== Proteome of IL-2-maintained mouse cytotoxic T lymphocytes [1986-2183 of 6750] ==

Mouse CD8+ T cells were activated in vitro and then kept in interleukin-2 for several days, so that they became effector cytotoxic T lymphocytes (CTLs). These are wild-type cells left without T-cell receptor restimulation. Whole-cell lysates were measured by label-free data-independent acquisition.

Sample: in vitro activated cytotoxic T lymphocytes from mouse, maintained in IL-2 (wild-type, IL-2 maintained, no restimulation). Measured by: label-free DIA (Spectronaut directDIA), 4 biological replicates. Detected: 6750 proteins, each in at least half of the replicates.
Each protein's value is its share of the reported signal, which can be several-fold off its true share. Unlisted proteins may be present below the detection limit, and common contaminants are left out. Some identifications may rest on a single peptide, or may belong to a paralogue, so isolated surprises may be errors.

Gbe1 [Q9D6Y9]: 41 ppm; Prkdc [P97313]: 41 ppm; Denr [Q9CQJ6]: 41 ppm; Chchd3 [Q9CRB9]: 41 ppm; Chtop [Q9CY57]: 41 ppm; Polr2c [P97760]: 41 ppm; Eml2 [Q7TNG5]: 41 ppm; Cwf19l1 [Q8CI33]: 41 ppm; Dhcr24 [Q8VCH6]: 41 ppm; Niban1 [Q3UW53]: 41 ppm; Gtf2f1 [Q3THK3]: 41 ppm; Gbp3 [Q61107]: 41 ppm; Rbm15 [Q0VBL3]: 41 ppm; Pyhin1 [Q8BV49]: 41 ppm; Inpp5b [Q8K337]: 41 ppm; Trmt5 [Q9D0C4]: 41 ppm; Thada [A8C756]: 41 ppm; Eif2d [Q61211]: 41 ppm; Chaf1b [Q9D0N7]: 41 ppm.
Sepsecs [Q6P6M7]: 41 ppm; Pop1 [Q8K205]: 41 ppm; Apmap [Q9D7N9]: 41 ppm; Ap1g2 [O88512]: 41 ppm; Ppp4c [P97470]: 41 ppm; Usp25 [P57080]: 41 ppm; Trmt1l [A2RSY6]: 41 ppm; Fubp3 [A2AJ72]: 40 ppm; Ints4 [Q8CIM8]: 40 ppm; Wbp11 [Q923D5]: 40 ppm; Pgrmc2 [Q80UU9]: 40 ppm; Rsf1 [E9PWW9]: 40 ppm; Lypla1 [P97823]: 40 ppm; Psd4 [Q8BLR5]: 40 ppm; Pcmt1 [P23506]: 40 ppm; Slc25a1 [Q8JZU2]: 40 ppm; Atp6v1h [Q8BVE3]: 40 ppm; Tdrd1 [Q99MV1]: 40 ppm; Pno1 [Q9CPS7]: 40 ppm.
Crnkl1 [P63154]: 40 ppm; Taf7 [Q9R1C0]: 40 ppm; Ppp2r1b [Q7TNP2]: 40 ppm; Apbb1ip [Q8R5A3]: 40 ppm; Anapc1 [P53995]: 40 ppm; Polr1b [P70700]: 40 ppm; Polr2g [P62488]: 40 ppm; Paox [Q8C0L6]: 40 ppm; Rrs1 [Q9CYH6]: 40 ppm; Map2k3 [O09110]: 40 ppm; Hmbs [P22907]: 40 ppm; Lrpap1 [P55302]: 39 ppm; Cd44 [P15379]: 39 ppm; Ugp2 [Q91ZJ5]: 39 ppm; Acbd3 [Q8BMP6]: 39 ppm; Gorasp2 [Q99JX3]: 39 ppm; Tp53bp1 [P70399]: 39 ppm; Ppme1 [Q8BVQ5]: 39 ppm; Pgk2 [P09041]: 39 ppm.
Eci1 [P42125]: 39 ppm; Ptgr2 [Q8VDQ1]: 39 ppm; Clasp2 [Q8BRT1]: 39 ppm; Rprd1b [Q9CSU0]: 39 ppm; Ltv1 [Q6NSQ7]: 39 ppm; Rexo2 [Q9D8S4]: 39 ppm; Aup1 [P70295]: 39 ppm; Bola1 [Q9D8S9]: 39 ppm; Seh1l [Q8R2U0]: 39 ppm; Smarce1 [O54941]: 39 ppm; Pacs1 [Q8K212]: 39 ppm; Cox5b [P19536]: 39 ppm; Nup35 [Q8R4R6]: 39 ppm; Cdipt [Q8VDP6]: 39 ppm; Enkd1 [Q7TSV9]: 39 ppm; Erg28 [Q9ERY9]: 39 ppm; Acadm [P45952]: 39 ppm; Nop16 [Q9CPT5]: 39 ppm; Agfg1 [Q8K2K6]: 39 ppm.
Slx9 [P58468]: 39 ppm; Smpd4 [Q6ZPR5]: 39 ppm; Kpna4 [O35343]: 39 ppm; Ddx31 [Q6NZQ2]: 39 ppm; Ufl1 [Q8CCJ3]: 39 ppm; Myo18a [Q9JMH9]: 38 ppm; Vcpip1 [Q8CDG3]: 38 ppm; Gstt2 [Q61133]: 38 ppm; Sbno1 [Q689Z5]: 38 ppm; Wdr82 [Q8BFQ4]: 38 ppm; Rpl7l1 [Q9D8M4]: 38 ppm; Prkaa1 [Q5EG47]: 38 ppm; Smyd5 [Q3TYX3]: 38 ppm; Ube2t [Q9CQ37]: 38 ppm; Opa1 [P58281]: 38 ppm; Fanci [Q8K368]: 38 ppm; Tfg [Q9Z1A1]: 38 ppm; Ddx10 [Q80Y44]: 38 ppm; Nelfb [Q8C4Y3]: 38 ppm.
Zcchc8 [Q9CYA6]: 38 ppm; Arl1 [P61211]: 38 ppm; Crot [Q9DC50]: 38 ppm; Mydgf [Q9CPT4]: 38 ppm; Agpat3 [Q9D517]: 38 ppm; Ubl4a [P21126]: 38 ppm; Sh3gl1 [Q62419]: 38 ppm; Glyr1 [Q922P9]: 38 ppm; Tbl2 [Q9R099]: 38 ppm; Sec24b [Q80ZX0]: 38 ppm; Stx7 [O70439]: 37 ppm; Taf10 [Q8K0H5]: 37 ppm; Aarsd1 [Q3THG9]: 37 ppm; Tmed2 [Q9R0Q3]: 37 ppm; Ankfy1 [Q810B6]: 37 ppm; Scamp3 [O35609]: 37 ppm; Kdm1a [Q6ZQ88]: 37 ppm; Irgm1 [Q60766]: 37 ppm; Rnaseh2a [Q9CWY8]: 37 ppm.
Tnfrsf8 [Q60846]: 37 ppm; Chd8 [Q09XV5]: 37 ppm; Letm1 [Q9Z2I0]: 37 ppm; Cfdp1 [O88271]: 37 ppm; Dpysl3 [Q62188]: 37 ppm; Gdi1 [P50396]: 37 ppm; Idh1 [O88844]: 37 ppm; Lpcat3 [Q91V01]: 37 ppm; Fmr1 [P35922]: 37 ppm; Cip2a [Q8BWY9]: 37 ppm; Tma7 [Q8K003]: 37 ppm; Usp10 [P52479]: 37 ppm; Myh7b [A2AQP0]: 37 ppm; Kdm2a [P59997]: 37 ppm; Nol10 [Q5RJG1]: 37 ppm; Arih1 [Q9Z1K5]: 37 ppm; Sipa1 [P46062]: 37 ppm; Slc25a14 [Q9Z2B2]: 37 ppm; Aaas [P58742]: 37 ppm.
Yme1l1 [O88967]: 37 ppm; Mdc1 [Q5PSV9]: 37 ppm; Pcyt2 [Q922E4]: 37 ppm; Bud31 [Q6PGH1]: 37 ppm; Sumo1 [P63166]: 36 ppm; Npepl1 [Q6NSR8]: 36 ppm; Tiprl [Q8BH58]: 36 ppm; Them6 [Q80ZW2]: 36 ppm; Nmes1 [Q810Q5]: 36 ppm; Hdac7 [Q8C2B3]: 36 ppm; Ly75 [Q60767]: 36 ppm; Znf638 [Q61464]: 36 ppm; Mecr [Q9DCS3]: 36 ppm; Jak3 [Q62137]: 36 ppm; Rpf2 [Q9JJ80]: 36 ppm; Rbm12b2 [Q66JV4]: 36 ppm; Unc45a [Q99KD5]: 36 ppm; Psmg2 [Q9EST4]: 36 ppm; Saal1 [Q9D2C2]: 36 ppm.
Nek7 [Q9ES74]: 36 ppm; Dpp9 [Q8BVG4]: 36 ppm; Jpt2 [Q6PGH2]: 36 ppm; Slc7a6 [Q8BGK6]: 36 ppm; Pole [Q9WVF7]: 36 ppm; Ssr3 [Q9DCF9]: 36 ppm; Myh13 [B1AR69]: 36 ppm; Pgam5 [Q8BX10]: 36 ppm; Limd2 [Q8BGB5]: 36 ppm; Nusap1 [Q9ERH4]: 36 ppm; Rbbp6 [P97868]: 36 ppm; Gcat [O88986]: 36 ppm; Srsf9 [Q9D0B0]: 36 ppm; Ptpn7 [Q8BUM3]: 36 ppm; Ikbkb [O88351]: 36 ppm; Plekha2 [Q9ERS5]: 36 ppm; Preb [Q9WUQ2]: 36 ppm; Metap2 [O08663]: 36 ppm; Trappc8 [A0A286YCX6]: 36 ppm.
Ly9 [Q01965]: 36 ppm; Ubr2 [Q6WKZ8]: 36 ppm; Tnks1bp1 [P58871]: 36 ppm; Imp3 [Q921Y2]: 35 ppm; S100a11 [P50543]: 35 ppm; Chmp3 [Q9CQ10]: 35 ppm; Cep162 [Q6ZQ06]: 35 ppm; Ash2l [Q91X20]: 35 ppm; Parn [Q8VDG3]: 35 ppm; Plk1 [Q07832]: 35 ppm; Osbpl8 [B9EJ86]: 35 ppm; Eefsec [Q9JHW4]: 35 ppm; Stag1 [Q9D3E6]: 35 ppm; Actn1 [Q7TPR4]: 35 ppm; Kif22 [Q3V300]: 35 ppm; Ttn [A2ASS6]: 35 ppm; Prpf38a [Q4FK66]: 35 ppm; Atp2b4 [Q6Q477]: 35 ppm; Tia1 [P52912]: 35 ppm.
Kdm3b [Q6ZPY7]: 35 ppm; Arrb1 [Q8BWG8]: 35 ppm; Noc4l [Q8BHY2]: 35 ppm; Ssu72 [Q9CY97]: 35 ppm; Taok3 [Q8BYC6]: 35 ppm; Mcu [Q3UMR5]: 35 ppm; Arl3 [Q9WUL7]: 35 ppm; Tk1 [P04184]: 35 ppm.